Sus scrofa GCSH Glycine cleavage system H protein

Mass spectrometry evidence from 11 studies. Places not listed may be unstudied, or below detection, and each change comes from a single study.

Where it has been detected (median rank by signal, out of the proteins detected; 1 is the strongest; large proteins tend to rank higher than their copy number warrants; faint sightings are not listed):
• heart left ventricle: rank 740 of 3500 (1 study)
• sperm: rank 540 of 1800 (1 study)
• fermented sausage (Sus scrofa with Lactococcus lactis): rank 570 of 1900 (1 study)
• sperm: rank 630 of 1700 (1 study)
• liver: rank 1000 of 3700 (2 studies, 970 to 1100)
• endometrium: rank 2300 of 5100 (1 study)
• pancreatic ductal organoids: rank 3100 of 8300 (1 study)
• cerebral cortex: rank 2400 of 4600 (1 study)
• caudate nucleus: rank 2800 of 5100 (1 study)
• anterior pituitary cells: rank 3300 of 6400 (1 study)

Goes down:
• 360 days vs 60 days of age, in backfat of Ningxiang barrow pigs: 1.4× (n=3)